Pfmc-2TM Maurer's cleft two transmembrane protein (PF3D7_1039700) in Plasmodium falciparum

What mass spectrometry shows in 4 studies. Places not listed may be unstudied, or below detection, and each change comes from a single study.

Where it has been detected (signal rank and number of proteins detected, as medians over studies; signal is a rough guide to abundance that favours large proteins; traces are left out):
- gametocytes	rank 1300 of 4300 (1 study)
- cultured cells	rank 1500 of 3800 (2 studies, 650 to 2400)
- asexual blood stage (Plasmodium falciparum with Homo sapiens)	rank 1900 of 5900 (1 study)
- cultured cells (Plasmodium falciparum with Homo sapiens)	rank 1400 of 2500 (1 study)

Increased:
- GD1 knockout vs wild type, day 3 [Plasmodium falciparum gametocytes in cultured human red blood cells]: 1.5-fold (n=5)

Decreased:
- rapamycin-induced RBX1 knockout vs DMSO, harvested at 44 h [asexual blood-stage Plasmodium falciparum 3D7 RBX1-HA DiCre parasites]: 1.7-fold (n=5)
- DPL deletion vs wild type, day 6 [Plasmodium falciparum IGP2 gametocytes in cultured human red blood cells]: 4.3-fold (n=4)
- DPL deletion vs wild type, day 9 [Plasmodium falciparum IGP2 gametocytes in cultured human red blood cells]: 4-fold (n=4)
- DPL deletion vs wild type, day 12 [Plasmodium falciparum IGP2 gametocytes in cultured human red blood cells]: 4.9-fold (n=4)